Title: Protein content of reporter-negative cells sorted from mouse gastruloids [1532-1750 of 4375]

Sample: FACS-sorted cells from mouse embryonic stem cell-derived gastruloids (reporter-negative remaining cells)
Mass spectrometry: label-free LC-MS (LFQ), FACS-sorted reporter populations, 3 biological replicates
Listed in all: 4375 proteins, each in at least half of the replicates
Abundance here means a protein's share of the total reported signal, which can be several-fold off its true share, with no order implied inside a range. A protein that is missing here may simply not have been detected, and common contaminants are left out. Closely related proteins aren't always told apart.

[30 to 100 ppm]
Symbol,Protein
Aaas,Aladin
Acadl,"Long-chain specific acyl-CoA dehydrogenase, mitochondrial"
Acadm,"Medium-chain specific acyl-CoA dehydrogenase, mitochondrial"
Acot7,Cytosolic acyl coenzyme A thioester hydrolase
Acsl3,Fatty acid CoA ligase Acsl3
Add1,Alpha-adducin
Afg3l2,Mitochondrial inner membrane m-AAA protease component AFG3L2
Ago2,Protein argonaute-2
Ahcyl1,S-adenosylhomocysteine hydrolase-like protein 1
Alad,Delta-aminolevulinic acid dehydratase
Aldoc,Fructose-bisphosphate aldolase C
Alpl,"Alkaline phosphatase, tissue-nonspecific isozyme"
Amt,"Aminomethyltransferase, mitochondrial"
Anapc2,Anaphase-promoting complex subunit 2
Anapc4,Anaphase-promoting complex subunit 4
Anapc7,Anaphase-promoting complex subunit 7
Ankfy1,Rabankyrin-5
Anxa11,Annexin A11
Arl8b,ADP-ribosylation factor-like protein 8B
Armc10,Armadillo repeat-containing protein 10
Bax,Apoptosis regulator BAX
Bccip,BRCA2 and CDKN1A-interacting protein
Cbr3,Carbonyl reductase [NADPH] 3
Cd2ap,CD2-associated protein
Cdc34,Ubiquitin-conjugating enzyme E2 R1
Cfdp1,Craniofacial development protein 1
Chaf1a,Chromatin assembly factor 1 subunit A
Chaf1b,Chromatin assembly factor 1 subunit B
Champ1,Chromosome alignment-maintaining phosphoprotein 1
Chchd3,MICOS complex subunit Mic19
Chd1,Chromodomain-helicase-DNA-binding protein 1
Chlsn,Cholesin
Chordc1,Cysteine and histidine-rich domain-containing protein 1
Clpp,"ATP-dependent Clp protease proteolytic subunit, mitochondrial"
Clptm1,Putative lipid scramblase CLPTM1
Clpx,"ATP-dependent clpX-like chaperone, mitochondrial"
Copg2,Coatomer subunit gamma-2
Cops8,COP9 signalosome complex subunit 8
Cpne1,Copine-1
Cpt2,"Carnitine O-palmitoyltransferase 2, mitochondrial"
Crkl,Crk-like protein
Ctbp1,C-terminal-binding protein 1
Ctc1,CST complex subunit CTC1
Ctps2,CTP synthase 2
Cwc15,Spliceosome-associated protein CWC15 homolog
Dbi,Acyl-CoA-binding protein
Ddah2,Putative hydrolase DDAH2
Ddt,D-dopachrome decarboxylase
Ddx10,Probable ATP-dependent RNA helicase DDX10
Ddx47,Probable ATP-dependent RNA helicase DDX47
Dhcr7,7-dehydrocholesterol reductase
Dhx37,DEAH (Asp-Glu-Ala-His) box polypeptide 37
Diaph1,Protein diaphanous homolog 1
Dicer1,Endoribonuclease Dicer
Dimt1,Dimethyladenosine transferase
Dlg1,Disks large homolog 1
Dnajc10,DnaJ homolog subfamily C member 10
Dnttip2,Deoxynucleotidyltransferase terminal-interacting protein 2
Dst,Dystonin
Eed,Polycomb protein EED
Eef1e1,Eukaryotic translation elongation factor 1 epsilon-1
Eif2d,Eukaryotic translation initiation factor 2D
Emb,Embigin
Emsy,BRCA2-interacting transcriptional repressor EMSY
Epb41,Protein 4.1
Ephx2,Bifunctional epoxide hydrolase 2
Eps15l1,Epidermal growth factor receptor substrate 15-like 1
Esf1,ESF1 homolog
Exosc6,Exosome complex component MTR3
Fah,Fumarylacetoacetase
Fanci,Fanconi anemia group I protein homolog
Far1,Fatty acyl-CoA reductase 1
Fip1l1,Pre-mRNA 3'-end-processing factor FIP1
Ftl1,Ferritin light chain 1
Gbf1,Golgi-specific brefeldin A-resistance guanine nucleotide exchange factor 1
Gdi1,Rab GDP dissociation inhibitor alpha
Gemin4,Gem (Nuclear organelle) associated protein 4
Glul,Glutamine synthetase
Golm1,Golgi membrane protein 1
Golt1b,Vesicle transport protein GOT1B
Gpx1,Glutathione peroxidase 1
Greb1l,GREB1-like protein
Gsto1,Glutathione S-transferase omega-1
Gtf2f1,General transcription factor IIF subunit 1
Gtpbp1,GTP-binding protein 1
Guk1,Guanylate kinase
H2bu2/H2bc26,H2B.U histone 2
Hdac6,Protein deacetylase HDAC6
Hdgfl2,Hepatoma-derived growth factor-related protein 2
Herc4,Probable E3 ubiquitin-protein ligase HERC4
Hmox2,Heme oxygenase 2
Hoxb9,Homeobox protein Hox-B9
Hpf1,Histone PARylation factor 1
Ints4,Integrator complex subunit 4
Isoc1,Isochorismatase domain-containing protein 1
Ivns1abp,Influenza virus NS1A-binding protein homolog
Jup,Junction plakoglobin
Kat7,Histone acetyltransferase KAT7
Kif4,Chromosome-associated kinesin KIF4
Kntc1,Kinetochore-associated protein 1
Krr1,KRR1 small subunit processome component homolog
Lancl2,LanC-like protein 2
Lin7c,Protein lin-7 homolog C
Mak16,Protein MAK16 homolog
Mdc1,Mediator of DNA damage checkpoint protein 1
Med23,Mediator of RNA polymerase II transcription subunit 23
Metap1,Methionine aminopeptidase 1
Mettl16,RNA N(6)-adenosine-methyltransferase METTL16
Mlec,Malectin
Mphosph10,U3 small nucleolar ribonucleoprotein protein MPP10
Mpst,3-mercaptopyruvate sulfurtransferase
Mrpl40,Large ribosomal subunit protein mL40
Mrpl46,Large ribosomal subunit protein mL46
Mrps22,Small ribosomal subunit protein mS22
Mrps9,Small ribosomal subunit protein uS9m
Msi1,RNA-binding protein Musashi homolog 1
Mtdh,Protein LYRIC
Naa25,"N-alpha-acetyltransferase 25, NatB auxiliary subunit"
Nacc1,Nucleus accumbens-associated protein 1
Ncoa5,Nuclear receptor coactivator 5
Nelfb,Negative elongation factor B
Nemf,Ribosome quality control complex subunit NEMF
Nmd3,60S ribosomal export protein NMD3
Npc2,NPC intracellular cholesterol transporter 2
Nsd2,Histone-lysine N-methyltransferase NSD2
Nudt16l1,Tudor-interacting repair regulator protein
Nudt21,Cleavage and polyadenylation specificity factor subunit 5
Nup54,Nuclear pore complex protein Nup54
Nxn,Nucleoredoxin
Opa1,"Dynamin-like GTPase OPA1, mitochondrial"
Orc3,Origin recognition complex subunit 3
Osgep,tRNA N6-adenosine threonylcarbamoyltransferase
P4ha1,Prolyl 4-hydroxylase subunit alpha-1
Pbdc1,Protein PBDC1
Pck2,"Phosphoenolpyruvate carboxykinase [GTP], mitochondrial"
Pdcd6,Programmed cell death protein 6
Pfdn1,Prefoldin subunit 1
Pfkm,"ATP-dependent 6-phosphofructokinase, muscle type"
Pgam5,"Serine/threonine-protein phosphatase PGAM5, mitochondrial"
Pgp,Glycerol-3-phosphate phosphatase
Phf5a,PHD finger-like domain-containing protein 5A
Pin4,Peptidyl-prolyl cis-trans isomerase NIMA-interacting 4
Pir,Pirin
Pola2,DNA polymerase alpha subunit B
Pold2,DNA polymerase delta subunit 2
Poldip2,Polymerase delta-interacting protein 2
Ppp1cc,Serine/threonine-protein phosphatase PP1-gamma catalytic subunit
Ppp1r12a,Protein phosphatase 1 regulatory subunit 12A
Ppp1r8,Nuclear inhibitor of protein phosphatase 1
Ppp6c,Serine/threonine-protein phosphatase 6 catalytic subunit
Prkacb,cAMP-dependent protein kinase catalytic subunit beta
Prpf38a,Pre-mRNA-splicing factor 38A
Psmg2,Proteasome assembly chaperone 2
Ptms,Ptms protein
Ptpa,Serine/threonine-protein phosphatase 2A activator
Purb,Transcriptional regulator protein Pur-beta
Pus7,Pseudouridylate synthase 7 homolog
Pycr3,Pyrroline-5-carboxylate reductase 3
Qrich1,Transcriptional regulator QRICH1
Rab8a,Ras-related protein Rab-8A
Rbm15,RNA-binding protein 15
Rbm26,RNA-binding protein 26
Rbm7,RNA-binding protein 7
Rbp1,Retinol-binding protein 1
Rcl1,RNA 3'-terminal phosphate cyclase-like protein
Rpp30,Ribonuclease P protein subunit p30
Rprd1b,Regulation of nuclear pre-mRNA domain-containing protein 1B
RtcA,RNA 3'-terminal phosphate cyclase
Rtf1,RNA polymerase-associated protein RTF1 homolog
Sacm1l,Phosphatidylinositol-3-phosphatase SAC1
Sar1b,Small COPII coat GTPase SAR1B
Scrib,Protein scribble homolog
Sec22b,Vesicle-trafficking protein SEC22b
Seh1l,Nucleoporin SEH1
Selenoh,Selenoprotein H
Sephs1,"Selenide, water dikinase 1"
Serpinb6,Serpin B6
Sfr1,Swi5-dependent recombination DNA repair protein 1 homolog
Sh3gl1,Endophilin-A2
Smndc1,Survival of motor neuron-related-splicing factor 30
Snx6,Sorting nexin-6
Sox2,Transcription factor SOX-2
Spcs2,Signal peptidase complex subunit 2
Srp19,Signal recognition particle 19 kDa protein
Srsf10,Serine/arginine-rich splicing factor 10
Stag2,Cohesin subunit SA-2
Stau2,Double-stranded RNA-binding protein Staufen homolog 2
Stk24,Serine/threonine-protein kinase 24
Stmn1,Stathmin
Sumo1,Small ubiquitin-related modifier 1
Taf15,TATA-binding protein-associated factor 2N
Thada,tRNA (32-2'-O)-methyltransferase regulator THADA
Tiprl,TIP41-like protein
Tle3,Transducin-like enhancer protein 3
Tpm1,"Tropomyosin 1, alpha"
Tpm2,Tropomyosin beta chain
Trim33,E3 ubiquitin-protein ligase TRIM33
Trim71,E3 ubiquitin-protein ligase TRIM71
Ttc27,Tetratricopeptide repeat protein 27
Twf2,Twinfilin-2
Ube2c,Ubiquitin-conjugating enzyme E2 C
Ubl4a,Ubiquitin-like protein 4A
Ubr7,Putative E3 ubiquitin-protein ligase UBR7
Ubxn7,UBX domain-containing protein 7
Ufd1,Ubiquitin recognition factor in ER-associated degradation protein 1
Unc45a,Protein unc-45 homolog A
Urb2,URB2 ribosome biogenesis 2 homolog (S. cerevisiae)
Urod,Uroporphyrinogen decarboxylase
Vamp3,Vesicle-associated membrane protein 3
Vps25,Vacuolar protein-sorting-associated protein 25
Wdr46,WD repeat-containing protein 46
Wdr6,tRNA (34-2'-O)-methyltransferase regulator WDR6
Wdr74,WD repeat-containing protein 74
Wdr82,WD repeat-containing protein 82
Ylpm1,YLP motif-containing protein 1
Zc3h7b,Zinc finger CCCH type containing 7B
Zmym2,Zinc finger MYM-type protein 2
Zmynd8,Protein kinase C-binding protein 1
Zw10,Centromere/kinetochore protein zw10 homolog